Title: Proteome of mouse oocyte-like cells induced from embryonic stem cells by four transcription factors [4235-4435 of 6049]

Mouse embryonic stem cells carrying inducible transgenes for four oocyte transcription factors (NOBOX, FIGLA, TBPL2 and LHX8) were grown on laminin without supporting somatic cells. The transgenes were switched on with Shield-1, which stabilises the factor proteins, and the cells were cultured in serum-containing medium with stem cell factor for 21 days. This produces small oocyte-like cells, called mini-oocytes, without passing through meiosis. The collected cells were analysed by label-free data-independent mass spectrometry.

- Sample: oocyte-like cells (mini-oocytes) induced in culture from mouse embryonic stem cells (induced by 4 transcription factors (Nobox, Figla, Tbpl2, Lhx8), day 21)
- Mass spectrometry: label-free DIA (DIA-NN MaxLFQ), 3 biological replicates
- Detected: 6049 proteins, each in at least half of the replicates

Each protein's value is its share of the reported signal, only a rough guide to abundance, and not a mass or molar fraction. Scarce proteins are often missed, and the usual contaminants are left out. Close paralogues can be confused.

Pumilio homolog 2 (Pum2) [Q80U58]: 6 ppm; Vasculin (Gpbp1) [Q6NXH3]: 6 ppm; Leucine zipper putative tumor suppressor 2 (Lzts2) [Q91YU6]: 6 ppm; Ras-related protein Rab-6B (Rab6b) [P61294]: 6 ppm; 4'-phosphopantetheine phosphatase (Pank4) [Q80YV4]: 6 ppm; Nucleoside diphosphate kinase 3 (Nme3) [Q9WV85]: 6 ppm; Serine/threonine-protein kinase A-Raf (Araf) [P04627]: 6 ppm; Mitochondrial import inner membrane translocase subunit TIM23 (Timm23) [Q9CXU4]: 6 ppm; Utrophin (Utrn) [E9Q6R7]: 5.9 ppm; TSC22 domain family protein 3 (Tsc22d3) [Q9Z2S7]: 5.9 ppm; WD repeat-containing protein 75 (Wdr75) [Q3U821]: 5.9 ppm; START domain-containing protein 10 (Stard10) [E9PVP0]: 5.9 ppm; Amidophosphoribosyltransferase (Ppat) [Q8CIH9]: 5.9 ppm; Conserved oligomeric Golgi complex subunit 1 (Cog1) [Q9Z160]: 5.9 ppm; Transcription cofactor vestigial-like protein 1 (Vgll1) [Q99NC0]: 5.9 ppm; Rab11 family-interacting protein 1 (Rab11fip1) [E9Q8L9]: 5.9 ppm; Zinc finger CCCH-type antiviral protein 1-like (Zc3hav1l) [Q8BFR1]: 5.9 ppm; Ephrin-B2 (Efnb2) [P52800]: 5.9 ppm; Girdin (Ccdc88a) [Q5SNZ0]: 5.9 ppm; Syntaxin-3 (Stx3) [Q64704]: 5.9 ppm; Acetyl-coenzyme A transporter 1 (Slc33a1) [Q99J27]: 5.9 ppm; Epimerase family protein SDR39U1 (Sdr39u1) [Q5M8N4]: 5.9 ppm; Glutathione synthetase (Gss) [P51855]: 5.9 ppm; 4-aminobutyrate aminotransferase, mitochondrial (Abat) [P61922]: 5.9 ppm; Small subunit processome component 20 homolog (Utp20) [Q5XG71]: 5.9 ppm; Furin (Furin) [P23188]: 5.9 ppm, detected in 2 of 3; Torsin-1A-interacting protein 2 (Tor1aip2) [Q8BYU6]: 5.8 ppm; Purine nucleoside phosphorylase (Pnp) [P23492]: 5.8 ppm; AP-4 complex subunit beta-1 (Ap4b1) [Q9WV76]: 5.8 ppm.
NADH-ubiquinone oxidoreductase chain 1 (Mtnd1) [P03888]: 5.8 ppm; Large ribosomal subunit protein mL53 (Mrpl53) [Q9D1H8]: 5.8 ppm; N-acetylglucosamine-1-phosphotransferase subunits alpha/beta (Gnptab) [Q69ZN6]: 5.8 ppm; Src kinase-associated phosphoprotein 2 (Skap2) [Q3UND0]: 5.8 ppm, detected in 2 of 3; DnaJ homolog subfamily C member 5 (Dnajc5) [P60904]: 5.8 ppm; Ankyrin repeat domain-containing protein 49 (Ankrd49) [Q8VE42]: 5.8 ppm; Small ribosomal subunit protein mS25 (Mrps25) [Q9D125]: 5.8 ppm; FGFR1 oncogene partner 2 homolog (Fgfr1op2) [Q9CRA9]: 5.8 ppm; Centrosomal protein of 41 kDa (Cep41) [Q99NF3]: 5.8 ppm; Serine/threonine-protein kinase 4 (Stk4) [Q9JI11]: 5.8 ppm; Pleckstrin homology domain-containing family G member 5 (Plekhg5) [Q66T02]: 5.8 ppm; A-kinase anchor protein 8-like (Akap8l) [Q9R0L7]: 5.8 ppm; RRP12-like protein (Rrp12) [Q6P5B0]: 5.8 ppm; NF-kappa-B essential modulator (Ikbkg) [O88522]: 5.8 ppm; CYFIP-related Rac1 interactor B (Cyrib) [Q921M7]: 5.8 ppm; Pleckstrin homology domain-containing family H member 1 (Plekhh1) [Q80TI1]: 5.8 ppm; Pleckstrin homology domain-containing family A member 8 (Plekha8) [Q80W71]: 5.7 ppm; 28S rRNA (cytosine-C(5))-methyltransferase (Nop2) [Q922K7]: 5.7 ppm; Glutamine-dependent NAD(+) synthetase (Nadsyn1) [Q711T7]: 5.7 ppm; Constitutive coactivator of PPAR-gamma-like protein 2 (Fam120c) [Q8C3F2]: 5.7 ppm; Kelch repeat and BTB (POZ) domain containing 7 (Kbtbd7) [G5E8C2]: 5.7 ppm; RalA-binding protein 1 (Ralbp1) [Q62172]: 5.7 ppm; Protein FAM117A (Fam117a) [Q7TNF9]: 5.6 ppm; Tripartite motif-containing 35 (Trim35) [A0A0R4J031]: 5.6 ppm; Heat shock factor 2-binding protein (Hsf2bp) [Q9D4G2]: 5.6 ppm; Coiled-coil domain containing 187 (Ccdc187) [A0A1L1SUD9]: 5.6 ppm; E2 ubiquitin-conjugating enzyme (Ube2q2l) [Q8BW45]: 5.6 ppm; Ubiquitin-like protein 7 (Ubl7) [Q91W67]: 5.6 ppm; DNA repair-scaffolding protein (Spidr) [Q8BGX7]: 5.6 ppm.
BCAS3 microtubule associated cell migration factor (Bcas3) [Q8CCN5]: 5.6 ppm; Leucine-rich repeats and immunoglobulin-like domains protein 2 (Lrig2) [Q52KR2]: 5.6 ppm; Actin-binding protein WASF1 (Wasf1) [Q8R5H6]: 5.6 ppm; Transmembrane protein 131 (Tmem131) [O70472]: 5.6 ppm; Pre-mRNA-splicing factor ATP-dependent RNA helicase PRP16 (Dhx38) [Q80X98]: 5.6 ppm; ER membrane protein complex subunit 8 (Emc8) [O70378]: 5.6 ppm; Muscle, skeletal receptor tyrosine-protein kinase (Musk) [Q61006]: 5.6 ppm; Ubiquitin-conjugating enzyme E2 R2 (Ube2r2) [Q6ZWZ2]: 5.6 ppm; 5-aminolevulinate synthase, non-specific, mitochondrial (Alas1) [Q8VC19]: 5.6 ppm; Tight junction-associated protein 1 (Tjap1) [Q9DCD5]: 5.6 ppm; Fucose-1-phosphate guanylyltransferase (Fpgt) [G5E8F4]: 5.5 ppm; Zinc finger protein 263 (Znf263) [Q8CF60]: 5.5 ppm; Carbonyl reductase [NADPH] 1 (Cbr1) [P48758]: 5.5 ppm; RIKEN cDNA 6030458C11 gene (6030458C11Rik) [A0A2I3BRJ4]: 5.5 ppm; Argininosuccinate synthase (Ass1) [P16460]: 5.5 ppm; Islet cell autoantigen 1 (Ica1) [P97411]: 5.5 ppm; Cytoplasmic dynein 2 intermediate chain 2 (Dync2i2) [Q5U4F6]: 5.5 ppm; Tryptophan--tRNA ligase, mitochondrial (Wars2) [Q9CYK1]: 5.5 ppm; DNA polymerase alpha catalytic subunit (Pola1) [P33609]: 5.5 ppm; Protein FAM210A (Fam210a) [Q8BGY7]: 5.5 ppm; Secernin-2 (Scrn2) [Q8VCA8]: 5.5 ppm, detected in 2 of 3; Phosphoglycerate mutase 2 (Pgam2) [O70250]: 5.5 ppm; Ubiquitin carboxyl-terminal hydrolase 20 (Usp20) [Q8C6M1]: 5.5 ppm; Peroxisomal succinyl-coenzyme A thioesterase (Acot4) [Q8BWN8]: 5.5 ppm; E3 ubiquitin-protein ligase ARIH2 (Arih2) [Q9Z1K6]: 5.5 ppm; Zinc finger MYM-type protein 2 (Zmym2) [Q9CU65]: 5.5 ppm; Renalase (Rnls) [A7RDN6]: 5.5 ppm; Golgin-45 (Blzf1) [Q8R2X8]: 5.4 ppm; Bone marrow stromal antigen 2 (Bst2) [Q8R2Q8]: 5.4 ppm, detected in 2 of 3.
Serine/threonine-protein kinase MARK1 (Mark1) [Q8VHJ5]: 5.4 ppm; Mitochondrial import inner membrane translocase subunit Tim21 (Timm21) [Q8CCM6]: 5.4 ppm; Kelch-like protein 36 (Klhl36) [Q8R124]: 5.4 ppm; Peptide chain release factor 1-like, mitochondrial (Mtrf1l) [Q8BJU9]: 5.4 ppm; NudC domain-containing protein 1 (Nudcd1) [Q6PIP5]: 5.4 ppm; Alpha-ketoglutarate-dependent dioxygenase alkB homolog 7, mitochondrial (Alkbh7) [Q9D6Z0]: 5.4 ppm; E3 ubiquitin-protein ligase PDZRN3 (Pdzrn3) [Q69ZS0]: 5.4 ppm; tRNA N(3)-cytidine methyltransferase METTL2 (Mettl2) [Q8BMK1]: 5.4 ppm; Mitochondrial glutathione transporter SLC25A40 (Slc25a40) [Q8BGP6]: 5.4 ppm; Sentrin-specific protease 1 (Senp1) [P59110]: 5.4 ppm; RING finger protein 214 (Rnf214) [Q8BFU3]: 5.4 ppm; Growth hormone-regulated TBC protein 1 (Grtp1) [Q9D3N8]: 5.4 ppm; Dual specificity calcium/calmodulin-dependent 3',5'-cyclic nucleotide phosphodiesterase 1B (Pde1b) [Q01065]: 5.4 ppm; Chromatin assembly factor 1 subunit A (Chaf1a) [Q9QWF0]: 5.3 ppm; Protease-associated domain-containing protein 1 (Pradc1) [Q9D9N8]: 5.3 ppm; Retinol dehydrogenase 12 (Rdh12) [D3YY80]: 5.3 ppm; Erythroferrone (Erfe) [Q6PGN1]: 5.3 ppm; Phosphatidylinositol-4-phosphate 3-kinase catalytic subunit type 2 beta (Pik3c2b) [E9QAN8]: 5.3 ppm; Phospholipid phosphatase 3 (Plpp3) [Q99JY8]: 5.3 ppm; Large ribosomal subunit protein bL33m (Mrpl33) [Q9CQP0]: 5.3 ppm; Amyloid-beta A4 precursor protein-binding family A member 1 (Apba1) [B2RUJ5]: 5.3 ppm; Rho guanine nucleotide exchange factor 11 (Arhgef11) [Q68FM7]: 5.3 ppm; Telomeric repeat-binding factor 1 (Terf1) [P70371]: 5.3 ppm; Leucine-rich repeat and WD repeat-containing protein 1 (LRWD1) [Q8BUI3]: 5.3 ppm; Nuclear factor 1 C-type (Nfic) [P70255]: 5.3 ppm; Methylthioribose-1-phosphate isomerase (Mri1) [Q9CQT1]: 5.3 ppm; Guanine nucleotide binding protein (G protein), beta 2 (Gnb2) [E9QKR0]: 5.3 ppm; Dematin (Dmtn) [Q9WV69]: 5.3 ppm; Sialidase-1 (Neu1) [O35657]: 5.3 ppm.
Sister chromatid cohesion protein PDS5 homolog A (Pds5a) [Q6A026]: 5.3 ppm; Peptidyl-prolyl cis-trans isomerase FKBP9 (Fkbp9) [Q9Z247]: 5.3 ppm; Proline-rich protein 14 (Prr14) [Q7TPN9]: 5.3 ppm; Ganglioside-induced differentiation-associated protein 2 (Gdap2) [Q9DBL2]: 5.3 ppm; General transcription factor IIIC, polypeptide 3 (Gtf3c3) [Q3TMP1]: 5.3 ppm; AHNAK nucleoprotein (Ahnak) [E9Q616]: 5.3 ppm; Prolyl endopeptidase-like (Prepl) [Q8C167]: 5.3 ppm; Dol-P-Glc:Glc(2)Man(9)GlcNAc(2)-PP-Dol alpha-1,2-glucosyltransferase (Alg10b) [Q3UGP8]: 5.2 ppm, detected in 2 of 3; Prominin-1 (Prom1) [O54990]: 5.2 ppm; Neuron navigator 2 (Nav2) [V9GXT3]: 5.2 ppm; KIF-binding protein (Kifbp) [Q6ZPU9]: 5.2 ppm; Trans-1,2-dihydrobenzene-1,2-diol dehydrogenase (Dhdh) [Q9DBB8]: 5.2 ppm; SH3 domain-binding glutamic acid-rich-like protein 2 (Sh3bgrl2) [Q8BG73]: 5.2 ppm; Amyloid beta precursor protein binding family B member 1 (Apbb1) [Q9QXJ1]: 5.2 ppm; Coiled-coil domain-containing protein 93 (Ccdc93) [Q7TQK5]: 5.2 ppm; Hsp90 co-chaperone Cdc37-like 1 (Cdc37l1) [Q9CZP7]: 5.2 ppm; Large ribosomal subunit protein mL38 (Mrpl38) [Q8K2M0]: 5.2 ppm; Disrupted in schizophrenia 1 homolog (Disc1) [Q811T9]: 5.2 ppm; Mitochondrial tRNA methylthiotransferase CDK5RAP1 (Cdk5rap1) [Q8BTW8]: 5.2 ppm; Small ribosomal subunit protein uS15m (Mrps15) [Q9DC71]: 5.2 ppm; Importin subunit alpha-4 (Kpna3) [O35344]: 5.2 ppm; IgE-binding protein (Iap) [P03975]: 5.2 ppm; Serine/arginine-rich splicing factor 4 (Srsf4) [Q8VE97]: 5.2 ppm; Succinate dehydrogenase assembly factor 2, mitochondrial (Sdhaf2) [Q8C6I2]: 5.2 ppm; Epiplakin (Eppk1) [Q8R0W0]: 5.2 ppm; GTP-binding protein (Ifi47) [Q61635]: 5.1 ppm; Neuron navigator 1 (Nav1) [Q8CH77]: 5.1 ppm; HCLS1-associated protein X-1 (Hax1) [O35387]: 5.1 ppm; Ubiquilin-2 (Ubqln2) [Q9QZM0]: 5.1 ppm.
Dipeptidyl peptidase 8 (Dpp8) [Q80YA7]: 5.1 ppm; Ras-related protein Rab-35 (Rab35) [Q6PHN9]: 5.1 ppm; Protein Hook homolog 2 (Hook2) [Q7TMK6]: 5.1 ppm; Homer protein homolog 1 (Homer1) [Q9Z2Y3]: 5.1 ppm; Coiled-coil and C2 domain-containing protein 1A (Cc2d1a) [Q8K1A6]: 5.1 ppm; Melanoma-associated antigen D1 (Maged1) [Q9QYH6]: 5.1 ppm; Methyltransferase like 27 (Mettl27) [Q8BGM4]: 5.1 ppm; Calmodulin-binding transcription activator 1 (Camta1) [A2A891]: 5.1 ppm; Prostaglandin reductase 1 (Ptgr1) [Q91YR9]: 5.1 ppm; Biogenesis of lysosome-related organelles complex 1 subunit 3 (Bloc1s3) [Q5U5M8]: 5.1 ppm; E3 ubiquitin-protein ligase Hakai (Cbll1) [Q9JIY2]: 5.1 ppm; N-acetylaspartylglutamate synthase A (Rimkla) [Q6PFX8]: 5.1 ppm; ADP-ribosylation factor-like protein 8A (Arl8a) [Q8VEH3]: 5 ppm; Elongator complex protein 6 (Elp6) [Q8BK75]: 5 ppm; U3 small nucleolar RNA-associated protein 18 homolog (Utp18) [Q5SSI6]: 5 ppm; Protein kinase C (Prkca) [Q4VA93]: 5 ppm; Microtubule-associated protein RP/EB family member 3 (Mapre3) [Q6PER3]: 5 ppm; Zinc finger CCHC domain-containing protein 2 (Zcchc2) [Q69ZB8]: 5 ppm; Mitochondrial genome maintenance exonuclease 1 (Mgme1) [Q9CXC3]: 5 ppm; BAR/IMD domain-containing adapter protein 2 (Baiap2) [B1AZ46]: 5 ppm; TNFAIP3-interacting protein 1 (Tnip1) [Q9WUU8]: 5 ppm; Type II inositol 1,4,5-trisphosphate 5-phosphatase (Inpp5b) [Q8K337]: 5 ppm; Cationic amino acid transporter 2 (Slc7a2) [P18581]: 5 ppm; RAC-beta serine/threonine-protein kinase (Akt2) [Q60823]: 5 ppm; Procollagen galactosyltransferase 1 (Colgalt1) [Q8K297]: 5 ppm; Membrane-spanning 4-domains subfamily A member 10 (Ms4a10) [Q99N03]: 5 ppm; Ribonuclease P protein subunit p40 (Rpp40) [Q8R1F9]: 5 ppm; Ubiquitin carboxyl-terminal hydrolase 28 (Usp28) [Q5I043]: 5 ppm; tRNA-splicing endonuclease subunit Sen54 (Tsen54) [Q8C2A2]: 5 ppm.
N(6)-adenosine-methyltransferase catalytic subunit METTL3 (Mettl3) [Q8C3P7]: 5 ppm; Semaphorin-6D (Sema6d) [Q76KF0]: 5 ppm, detected in 2 of 3; Menin (Men1) [A0A0R4J1I3]: 5 ppm; Histone acetyltransferase KAT7 (Kat7) [Q5SVQ0]: 5 ppm; AP2-associated protein kinase 1 (Aak1) [Q3UHJ0]: 5 ppm; Disks large homolog 1 (Dlg1) [Q811D0]: 5 ppm; Calcineurin-binding protein cabin-1 (Cabin1) [G3X8Q1]: 5 ppm; NHP2-like protein 1 (Snu13) [Q9D0T1]: 5 ppm; RNA-binding protein 24 (Rbm24) [D3Z4I3]: 4.9 ppm; Axin-1 (Axin1) [O35625]: 4.9 ppm; Transient receptor potential cation channel subfamily V member 3 (Trpv3) [Q8K424]: 4.9 ppm; DDB1- and CUL4-associated factor 12-like protein 1 (Dcaf12l1) [Q8CBW4]: 4.9 ppm; Eukaryotic translation initiation factor 2-alpha kinase 3 (Eif2ak3) [E9QQ30]: 4.9 ppm; Glucocorticoid modulatory element-binding protein 2 (Gmeb2) [P58929]: 4.9 ppm; Tubulin-specific chaperone cofactor E-like protein (Tbcel) [Q8C5W3]: 4.9 ppm; Haloacid dehalogenase-like hydrolase domain-containing protein 3 (Hdhd3) [Q9CYW4]: 4.9 ppm; Integrin alpha-5 (Itga5) [P11688]: 4.9 ppm; Dynein axonemal assembly factor 5 (Dnaaf5) [B9EJR8]: 4.9 ppm; Histone-lysine N-methyltransferase 2C (Kmt2c) [Q8BRH4]: 4.9 ppm; Transmembrane emp24 domain-containing protein 3 (Tmed3) [Q78IS1]: 4.9 ppm; Voltage-dependent calcium channel subunit alpha-2/delta-2 (Cacna2d2) [Q6PHS9]: 4.9 ppm; THO complex subunit 7 homolog (Thoc7) [Q7TMY4]: 4.9 ppm; Ketosamine-3-kinase (Fn3krp) [Q8K274]: 4.9 ppm, detected in 2 of 3; Protein angel homolog 2 (Angel2) [Q8K1C0]: 4.9 ppm; Large ribosomal subunit protein bL19m (Mrpl19) [Q9D338]: 4.8 ppm; Serine/threonine-protein kinase PAK 4 (Pak4) [Q8BTW9]: 4.8 ppm; DNA topoisomerase 1 (Top1) [Q04750]: 4.8 ppm.